# Proteome of human craniofacial cartilage organoids grown from neural crest stem cells (1 to 208 of 7086)

Human embryonic stem cells were turned into neural crest stem cells, which were then differentiated into self-organising organoids that histologically resemble elastic cartilage. Whole organoids were lysed and their proteins measured by TMT mass spectrometry.

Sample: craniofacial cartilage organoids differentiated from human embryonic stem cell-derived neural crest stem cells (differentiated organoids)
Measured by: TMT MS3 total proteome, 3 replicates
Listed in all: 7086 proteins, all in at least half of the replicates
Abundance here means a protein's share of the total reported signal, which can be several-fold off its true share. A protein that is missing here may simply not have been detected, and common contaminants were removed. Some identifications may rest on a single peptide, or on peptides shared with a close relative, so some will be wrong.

1. COL1A1 – Collagen alpha-1(I) chain [P02452]; 3000 ppm
2. POSTN – Periostin [Q15063]; 3000 ppm
3. SERPINH1 – Serpin H1 [P50454]; 2800 ppm
4. COL6A1 – Collagen alpha-1(VI) chain [P12109]; 2600 ppm
5. THBS1 – Thrombospondin-1 [P07996]; 2400 ppm
6. COL12A1 – Collagen alpha-1(XII) chain [Q99715]; 2200 ppm
7. COL9A1 – Collagen alpha-1(IX) chain [P20849]; 2200 ppm
8. TGFBI – Transforming growth factor-beta-induced protein ig-h3 [Q15582]; 2000 ppm
9. FBN1 – Fibrillin-1 [P35555]; 1900 ppm
10. COL6A3 – Collagen alpha-3(VI) chain [P12111]; 1900 ppm
11. AEBP1 – Adipocyte enhancer-binding protein 1 [Q8IUX7]; 1800 ppm
12. GSN – Gelsolin [P06396]; 1800 ppm
13. MATN4 – Matrilin-4 [O95460]; 1800 ppm
14. LMNA – Prelamin-A/C [P02545]; 1800 ppm
15. ANXA2 – Annexin A2 [P07355]; 1800 ppm
16. TUBA1A – Tubulin alpha-1A chain [Q71U36]; 1700 ppm
17. COL1A2 – Collagen alpha-2(I) chain [P08123]; 1700 ppm
18. FN1 – Fibronectin [P02751]; 1700 ppm
19. FBN2 – Fibrillin-2 [P35556]; 1700 ppm
20. HTRA1 – Serine protease HTRA1 [Q92743]; 1600 ppm
21. MATN3 – Matrilin-3 [O15232]; 1600 ppm
22. FLNC – Filamin-C [Q14315]; 1600 ppm
23. P4HA1 – Prolyl 4-hydroxylase subunit alpha-1 [P13674]; 1600 ppm
24. BGN – Biglycan [P21810]; 1600 ppm
25. ANXA6 – Annexin A6 [P08133]; 1500 ppm
26. VCAN – Versican core protein [P13611]; 1500 ppm
27. HSP90B1 – Endoplasmin [P14625]; 1500 ppm
28. COL6A2 – Collagen alpha-2(VI) chain [P12110]; 1500 ppm
29. GAPDH – Glyceraldehyde-3-phosphate dehydrogenase [P04406]; 1500 ppm
30. LGALS1 – Galectin-1 [P09382]; 1500 ppm
31. TNC – Tenascin [P24821]; 1500 ppm
32. PYGB – Glycogen phosphorylase, brain form [P11216]; 1400 ppm
33. HSP90AA1 – Heat shock protein HSP 90-alpha [P07900]; 1400 ppm
34. TUBB3 – Tubulin beta-3 chain [Q13509]; 1400 ppm
35. EDIL3 – EGF-like repeat and discoidin I-like domain-containing protein 3 [O43854]; 1400 ppm
36. H2BC1 – Histone H2B type 1-A [Q96A08]; 1400 ppm
37. PLEC – Plectin [Q15149]; 1400 ppm
38. PLS3 – Plastin-3 [P13797]; 1300 ppm
39. PLOD1 – Procollagen-lysine,2-oxoglutarate 5-dioxygenase 1 [Q02809]; 1300 ppm
40. HAPLN1 – Hyaluronan and proteoglycan link protein 1 [P10915]; 1200 ppm
41. MFGE8 – Lactadherin [Q08431]; 1200 ppm
42. CANX – Calnexin [P27824]; 1200 ppm
43. PHPT1 – 14 kDa phosphohistidine phosphatase [Q9NRX4]; 1200 ppm
44. EEF1A2 – Elongation factor 1-alpha 2 [Q05639]; 1200 ppm
45. ALDH1L2 – Mitochondrial 10-formyltetrahydrofolate dehydrogenase [Q3SY69]; 1200 ppm
46. P4HB – Protein disulfide-isomerase [P07237]; 1200 ppm
47. CRMP1 – Dihydropyrimidinase-related protein 1 [Q14194]; 1200 ppm
48. PYGL – Glycogen phosphorylase, liver form [P06737]; 1100 ppm
49. DYNC1H1 – Cytoplasmic dynein 1 heavy chain 1 [Q14204]; 1100 ppm
50. CLU – Clusterin [P10909]; 1100 ppm
51. HADHA – Trifunctional enzyme subunit alpha, mitochondrial [P40939]; 1100 ppm
52. H2AX – Histone H2AX [P16104]; 1100 ppm
53. GFAP – Glial fibrillary acidic protein [P14136]; 1100 ppm
54. SERPINE2 – Glia-derived nexin [P07093]; 1000 ppm
55. COL5A1 – Collagen alpha-1(V) chain [P20908]; 1000 ppm
56. RPN1 – Dolichyl-diphosphooligosaccharide--protein glycosyltransferase subunit 1 [P04843]; 1000 ppm
57. ACO2 – Aconitate hydratase, mitochondrial [Q99798]; 1000 ppm
58. HK1 – Hexokinase-1 [P19367]; 990 ppm
59. LRP1 – Prolow-density lipoprotein receptor-related protein 1 [Q07954]; 990 ppm
60. THBS4 – Thrombospondin-4 [P35443]; 980 ppm
61. TMED10 – Transmembrane emp24 domain-containing protein 10 [P49755]; 970 ppm
62. VDAC1 – Non-selective voltage-gated ion channel VDAC1 [P21796]; 970 ppm
63. DPYSL2 – Dihydropyrimidinase-related protein 2 [Q16555]; 970 ppm
64. PPIB – Peptidyl-prolyl cis-trans isomerase B [P23284]; 970 ppm
65. DPYSL3 – Dihydropyrimidinase-related protein 3 [Q14195]; 950 ppm
66. EPHX1 – Epoxide hydrolase 1 [P07099]; 950 ppm
67. SCARB2 – Lysosome membrane protein 2 [Q14108]; 950 ppm
68. CRYAB – Alpha-crystallin B chain [P02511]; 930 ppm
69. COL2A1 – Collagen alpha-1(II) chain [P02458]; 930 ppm
70. AARS1 – Alanine--tRNA ligase, cytoplasmic [P49588]; 930 ppm
71. ACAN – Aggrecan core protein [P16112]; 930 ppm
72. SRPX2 – Sushi repeat-containing protein SRPX2 [O60687]; 930 ppm
73. MATN1 – Matrilin-1 [P21941]; 920 ppm
74. WDR1 – WD repeat-containing protein 1 [O75083]; 920 ppm
75. COL9A2 – Collagen alpha-2(IX) chain [Q14055]; 920 ppm
76. ATP2A2 – Sarcoplasmic/endoplasmic reticulum calcium ATPase 2 [P16615]; 920 ppm
77. FLNB – Filamin-B [O75369]; 920 ppm
78. GFPT1 – Glutamine--fructose-6-phosphate aminotransferase [isomerizing] 1 [Q06210]; 920 ppm
79. IGF2R – Cation-independent mannose-6-phosphate receptor [P11717]; 910 ppm
80. S100A1 – Protein S100-A1 [P23297]; 900 ppm
81. ALDH6A1 – Methylmalonate-semialdehyde/malonate-semialdehyde dehydrogenase [acylating], mitochondrial [Q02252]; 890 ppm
82. TLN2 – Talin-2 [Q9Y4G6]; 890 ppm
83. COL14A1 – Collagen alpha-1(XIV) chain [Q05707]; 890 ppm
84. CLTC – Clathrin heavy chain 1 [Q00610]; 880 ppm
85. RPL3 – Large ribosomal subunit protein uL3 [P39023]; 880 ppm
86. H3C1 – Histone H3.1 [P68431]; 870 ppm
87. ANXA5 – Annexin A5 [P08758]; 870 ppm
88. CYB5R3 – NADH-cytochrome b5 reductase 3 [P00387]; 870 ppm
89. NNT – NAD(P) transhydrogenase, mitochondrial [Q13423]; 870 ppm
90. CRTAP – Cartilage-associated protein [O75718]; 860 ppm
91. PSAP – Prosaposin [P07602]; 860 ppm
92. ANXA1 – Annexin A1 [P04083]; 850 ppm
93. IQGAP1 – Ras GTPase-activating-like protein IQGAP1 [P46940]; 850 ppm
94. PHGDH – D-3-phosphoglycerate dehydrogenase [O43175]; 840 ppm
95. ATP1A3 – Sodium/potassium-transporting ATPase subunit alpha-3 [P13637]; 840 ppm
96. HSPD1 – 60 kDa heat shock protein, mitochondrial [P10809]; 840 ppm
97. DARS1 – Aspartate--tRNA ligase, cytoplasmic [P14868]; 830 ppm
98. CKAP4 – Cytoskeleton-associated protein 4 [Q07065]; 820 ppm
99. DNAJC3 – DnaJ homolog subfamily C member 3 [Q13217]; 820 ppm
100. UGDH – UDP-glucose 6-dehydrogenase [O60701]; 810 ppm
101. PRELP – Prolargin [P51888]; 810 ppm
102. HADHB – Trifunctional enzyme subunit beta, mitochondrial [P55084]; 810 ppm
103. MYO1B – Unconventional myosin-Ib [O43795]; 810 ppm
104. LOXL2 – Lysyl oxidase homolog 2 [Q9Y4K0]; 800 ppm
105. GM2A – Ganglioside GM2 activator [P17900]; 800 ppm
106. H1-5 – Histone H1.5 [P16401]; 800 ppm
107. ITGB1 – Integrin beta-1 [P05556]; 790 ppm
108. H1-3 – Histone H1.3 [P16402]; 780 ppm
109. ATP5F1B – ATP synthase F(1) complex subunit beta, mitochondrial [P06576]; 780 ppm
110. MACROH2A1 – Core histone macro-H2A.1 [O75367]; 770 ppm
111. TMED2 – Transmembrane emp24 domain-containing protein 2 [Q15363]; 770 ppm
112. GCN1 – Stalled ribosome sensor GCN1 [Q92616]; 770 ppm
113. RPS3A – Small ribosomal subunit protein eS1 [P61247]; 770 ppm
114. GNAI2 – Guanine nucleotide-binding protein G(i) subunit alpha-2 [P04899]; 760 ppm
115. UBA6 – Ubiquitin-like modifier-activating enzyme 6 [A0AVT1]; 750 ppm
116. HYOU1 – Hypoxia up-regulated protein 1 [Q9Y4L1]; 750 ppm
117. PFKL – ATP-dependent 6-phosphofructokinase, liver type [P17858]; 750 ppm
118. XRCC5 – X-ray repair cross-complementing protein 5 [P13010]; 750 ppm
119. H4C1 – Histone H4 [P62805]; 750 ppm
120. IKBIP – Inhibitor of nuclear factor kappa-B kinase-interacting protein [Q70UQ0]; 750 ppm
121. TUFM – Elongation factor Tu, mitochondrial [P49411]; 750 ppm
122. HDLBP – Vigilin [Q00341]; 750 ppm
123. HSPA9 – Stress-70 protein, mitochondrial [P38646]; 750 ppm
124. ASPH – Aspartyl/asparaginyl beta-hydroxylase [Q12797]; 750 ppm
125. PFKP – ATP-dependent 6-phosphofructokinase, platelet type [Q01813]; 740 ppm
126. RNH1 – Ribonuclease inhibitor [P13489]; 730 ppm
127. PLBD2 – Putative phospholipase B-like 2 [Q8NHP8]; 730 ppm
128. ABAT – 4-aminobutyrate aminotransferase, mitochondrial [P80404]; 730 ppm
129. HEXB – Beta-hexosaminidase subunit beta [P07686]; 730 ppm
130. STT3A – Dolichyl-diphosphooligosaccharide--protein glycosyltransferase subunit STT3A [P46977]; 720 ppm
131. GNAO1 – Guanine nucleotide-binding protein G(o) subunit alpha [P09471]; 710 ppm
132. RAB11B – Ras-related protein Rab-11B [Q15907]; 700 ppm
133. LONP1 – Lon protease homolog, mitochondrial [P36776]; 700 ppm
134. TUBB4B – Tubulin beta-4B chain [P68371]; 700 ppm
135. PCYOX1 – Prenylcysteine oxidase 1 [Q9UHG3]; 700 ppm
136. EPB41L2 – Band 4.1-like protein 2 [O43491]; 700 ppm
137. PGAM1 – Phosphoglycerate mutase 1 [P18669]; 700 ppm
138. COPG1 – Coatomer subunit gamma-1 [Q9Y678]; 690 ppm
139. CCT5 – T-complex protein 1 subunit epsilon [P48643]; 690 ppm
140. MTHFD1 – C-1-tetrahydrofolate synthase, cytoplasmic [P11586]; 690 ppm
141. EPB41L3 – Band 4.1-like protein 3 [Q9Y2J2]; 690 ppm
142. SUN1 – SUN domain-containing protein 1 [O94901]; 690 ppm
143. HNRNPA3 – Heterogeneous nuclear ribonucleoprotein A3 [P51991]; 690 ppm
144. GNB2 – Guanine nucleotide-binding protein G(I)/G(S)/G(T) subunit beta-2 [P62879]; 690 ppm
145. ATL3 – Atlastin-3 [Q6DD88]; 680 ppm
146. HSDL2 – Hydroxysteroid dehydrogenase-like protein 2 [Q6YN16]; 680 ppm
147. RAB7A – Ras-related protein Rab-7a [P51149]; 680 ppm
148. CALR – Calreticulin [P27797]; 680 ppm
149. HSP90AB1 – Heat shock protein HSP 90-beta [P08238]; 680 ppm
150. GSTM3 – Glutathione S-transferase Mu 3 [P21266]; 680 ppm
151. FERMT2 – Fermitin family homolog 2 [Q96AC1]; 670 ppm
152. B2M – Beta-2-microglobulin [P61769]; 670 ppm
153. LGALS3 – Galectin-3 [P17931]; 670 ppm
154. BCAP31 – B-cell receptor-associated protein 31 [P51572]; 670 ppm
155. FMOD – Fibromodulin [Q06828]; 670 ppm
156. ASPN – Asporin [Q9BXN1]; 670 ppm
157. STAT3 – Signal transducer and activator of transcription 3 [P40763]; 670 ppm
158. YARS1 – Tyrosine--tRNA ligase, cytoplasmic [P54577]; 670 ppm
159. NEFM – Neurofilament medium polypeptide [P07197]; 660 ppm
160. ATP5F1A – ATP synthase F(1) complex subunit alpha, mitochondrial [P25705]; 660 ppm
161. SEC31A – Protein transport protein Sec31A [O94979]; 660 ppm
162. BASP1 – Brain acid soluble protein 1 [P80723]; 660 ppm
163. SUCLG1 – Succinate--CoA ligase [ADP/GDP-forming] subunit alpha, mitochondrial [P53597]; 660 ppm
164. AP2B1 – AP-2 complex subunit beta [P63010]; 660 ppm
165. TIMP1 – Metalloproteinase inhibitor 1 [P01033]; 660 ppm
166. GLG1 – Golgi apparatus protein 1 [Q92896]; 660 ppm
167. XRCC6 – X-ray repair cross-complementing protein 6 [P12956]; 660 ppm
168. LRPPRC – Leucine-rich PPR motif-containing protein, mitochondrial [P42704]; 650 ppm
169. LRRC17 – Leucine-rich repeat-containing protein 17 [Q8N6Y2]; 650 ppm
170. NEFL – Neurofilament light polypeptide [P07196]; 650 ppm
171. RPLP0 – Large ribosomal subunit protein uL10 [P05388]; 650 ppm
172. LTBP1 – Latent-transforming growth factor beta-binding protein 1 [Q14766]; 650 ppm
173. PRDX5 – Peroxiredoxin-5, mitochondrial [P30044]; 650 ppm
174. CCT3 – T-complex protein 1 subunit gamma [P49368]; 650 ppm
175. IDH2 – Isocitrate dehydrogenase [NADP], mitochondrial [P48735]; 650 ppm
176. LMAN2 – Vesicular integral-membrane protein VIP36 [Q12907]; 650 ppm
177. H2AC7 – Histone H2A type 1-D [P20671]; 650 ppm
178. MAP4 – Microtubule-associated protein 4 [P27816]; 650 ppm
179. P3H4 – Endoplasmic reticulum protein SC65 [Q92791]; 650 ppm
180. TUBB – Tubulin beta chain [P07437]; 640 ppm
181. USP9X – Ubiquitin carboxyl-terminal hydrolase 9X [Q93008]; 640 ppm
182. LETM1 – Mitochondrial proton/calcium exchanger protein [O95202]; 640 ppm
183. TIMP3 – Metalloproteinase inhibitor 3 [P35625]; 640 ppm
184. CCT6A – T-complex protein 1 subunit zeta [P40227]; 630 ppm
185. TNFAIP6 – Tumor necrosis factor-inducible gene 6 protein [P98066]; 630 ppm
186. ASS1 – Argininosuccinate synthase [P00966]; 630 ppm
187. RHOC – Rho-related GTP-binding protein RhoC [P08134]; 630 ppm
188. XPNPEP1 – Xaa-Pro aminopeptidase 1 [Q9NQW7]; 630 ppm
189. CD59 – CD59 glycoprotein [P13987]; 630 ppm
190. ALDH7A1 – Alpha-aminoadipic semialdehyde dehydrogenase [P49419]; 630 ppm
191. LARS1 – Leucine--tRNA ligase, cytoplasmic [Q9P2J5]; 630 ppm
192. RPS3 – Small ribosomal subunit protein uS3 [P23396]; 630 ppm
193. S100B – Protein S100-B [P04271]; 630 ppm
194. THBS2 – Thrombospondin-2 [P35442]; 620 ppm
195. DDOST – Dolichyl-diphosphooligosaccharide--protein glycosyltransferase 48 kDa subunit [P39656]; 620 ppm
196. SLC25A3 – Solute carrier family 25 member 3 [Q00325]; 620 ppm
197. RAB8B – Ras-related protein Rab-8B [Q92930]; 620 ppm
198. ETFA – Electron transfer flavoprotein subunit alpha, mitochondrial [P13804]; 620 ppm
199. FSCN1 – Fascin [Q16658]; 620 ppm
200. RTN4 – Reticulon-4 [Q9NQC3]; 610 ppm
201. AFG3L2 – Mitochondrial inner membrane m-AAA protease component AFG3L2 [Q9Y4W6]; 610 ppm
202. MXRA5 – Matrix-remodeling-associated protein 5 [Q9NR99]; 610 ppm
203. ITGAV – Integrin alpha-V [P06756]; 610 ppm
204. RPL9 – Large ribosomal subunit protein uL6 [P32969]; 610 ppm
205. HNRNPC – Heterogeneous nuclear ribonucleoproteins C1/C2 [P07910]; 610 ppm
206. ENO1 – Alpha-enolase [P06733]; 610 ppm
207. FKBP10 – Peptidyl-prolyl cis-trans isomerase FKBP10 [Q96AY3]; 610 ppm
208. ECHS1 – Enoyl-CoA hydratase, mitochondrial [P30084]; 600 ppm

The top is dominated by extracellular matrix: collagens I, VI, IX and XII, matrilins 3 and 4, the hyaluronan link protein HAPLN1, versican, biglycan, fibrillins and periostin, together with collagen-processing enzymes such as SERPINH1, P4HA1 and PLOD1. This is the matrix expected of developing cartilage and its surrounding mesenchyme. Collagen I and periostin, typical of fibroblasts and perichondrium, lead the list, while the cartilage hallmarks collagen II and aggrecan are not among the top entries, so the organoids evidently contain much non-cartilage mesenchyme.